**Arabidopsis thaliana At2g15270 Expressed protein [Q9SHU9]**

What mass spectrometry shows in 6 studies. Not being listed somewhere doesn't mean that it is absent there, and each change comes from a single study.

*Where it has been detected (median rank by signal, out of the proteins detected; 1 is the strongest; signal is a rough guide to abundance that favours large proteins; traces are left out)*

* whole plant	no. 2600 of 10000 (1 study)
* mature pollen	no. 2000 of 3700 (1 study)
* seed	no. 5300 of 7800 (1 study)

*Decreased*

* Arabidopsis thaliana plants | nitrogen starvation vs control with nitrogen, in atg8 nine-gene mutant | quantified only in atg8 control (n=4)

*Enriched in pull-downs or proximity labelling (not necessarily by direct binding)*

* anti-GFP pull-downs from nuclear extracts of induced inflorescences of Arabidopsis thaliana pSPL:SPL-GFP pAP1:AP1-GR ap1 cal plants at 9 days after induction vs nuclear extracts of induced inflorescences of Arabidopsis thaliana pSPL:SPL-GFP pAP1:AP1-GR ap1 cal plants at 9 days after induction | SPL-GFP anti-GFP pull-down vs input | 4.2× (n=4)
* anti-GFP pull-downs from nucleus-enriched extracts of 10-day-old Arabidopsis thaliana seedlings | ACINUS-VENUS-TurboID pull-down vs YFP-TurboID control pull-down | quantified only in ACINUS bait (n=3)